# MIA (Melanoma-derived growth regulatory protein) in Homo sapiens

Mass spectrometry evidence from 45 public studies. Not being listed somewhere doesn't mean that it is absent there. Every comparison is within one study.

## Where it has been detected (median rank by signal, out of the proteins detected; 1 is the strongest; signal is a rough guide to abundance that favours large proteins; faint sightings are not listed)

* articular cartilage middle zone | rank 60 of 110 (1 study)
* articular cartilage deep zone | rank 60 of 99 (1 study)
* articular cartilage | rank 250 of 630 (3 studies, 61 to 340)
* inner annulus fibrosus | rank 370 of 970 (1 study)
* nucleus pulposus | rank 380 of 830 (1 study)
* cerebrospinal fluid | rank 430 of 920 (9 studies, middle half 400 to 580)
* NP/inner annulus fibrosus | rank 490 of 990 (1 study)
* intervertebral disc | rank 580 of 1400 (1 study)
* aortic valve | rank 1100 of 3800 (1 study)
* outer annulus fibrosus | rank 670 of 1500 (1 study)
* bronchoalveolar lavage fluid | rank 830 of 2000 (1 study)
* articular chondrocytes | rank 2100 of 7200 (1 study)
* midbrain organoids | rank 2300 of 6300 (1 study)
* melanoma cells | rank 2700 of 7400 (1 study)
* tear fluid | rank 1500 of 2400 (3 studies, 960 to 1900)
* occipital artery | rank 2400 of 4200 (1 study)
* temporal artery | rank 2600 of 4200 (1 study)
* A375 cells | rank 3800 of 8000 (4 studies, 2800 to 5600)
* SW480 cells | rank 3700 of 7500 (2 studies, 2400 to 4900)
* HT-29 cells | rank 4300 of 9400 (2 studies, 4000 to 4500)
* SK-MEL-2 cells | rank 4100 of 6600 (1 study)
* SK-MEL-28 cells | rank 5700 of 11000 (1 study)
* MD55A3 cells | rank 5100 of 7700 (1 study)
* HCT116 cells | rank 5600 of 9000 (1 study)

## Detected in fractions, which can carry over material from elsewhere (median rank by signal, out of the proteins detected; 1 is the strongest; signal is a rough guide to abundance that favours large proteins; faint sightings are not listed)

* SW480 cells, culture medium | rank 140 of 3700 (2 studies, 59 to 220)
* articular cartilage explants, culture medium | rank 78 of 460 (1 study)
* LN-229 cells, culture medium | rank 56 of 200 (1 study)
* LoVo cells, culture medium | rank 230 of 2100 (1 study)
* Capan-2 cells, culture medium | rank 130 of 560 (1 study)
* colorectal cancer organoids, culture medium | rank 360 of 3700 (1 study)
* keratinocytes, culture medium | rank 320 of 1200 (1 study)

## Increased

* A922500 (DGAT1 inhibitor, 72 h) vs untreated [human A375 melanoma cells]: 1.9× (n=3)
* CDS2 knockout vs control sgRNA [human SK-MEL-2 melanoma cells]: 2.4× (n=4)

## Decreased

* 25 µM mitragynine (24 h) vs DMSO vehicle [human HT-29 colorectal adenocarcinoma cells]: quantified only in vehicle control (n=5)
* 50 µM mitragynine (24 h) vs DMSO vehicle [human HT-29 colorectal adenocarcinoma cells]: quantified only in vehicle control (n=5)
* IFNγ (250 U/ml, 48 h) vs untreated [human MD55A3 melanoma cells]: quantified only in Untreated (n=2)

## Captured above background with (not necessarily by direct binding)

* AHA-labeled newly synthesized protein enrichment vs methionine-only negative control, both untreated [newly synthesized proteins enriched by click chemistry from culture medium of human A375 melanoma cells]: quantified only in AHA control (n=4)
* nanoparticle set A enrichment vs no nanoparticles [human cerebrospinal fluid peptides in the flow-through of mixed-mode anion exchange glycopeptide enrichment]: 16× (n=2)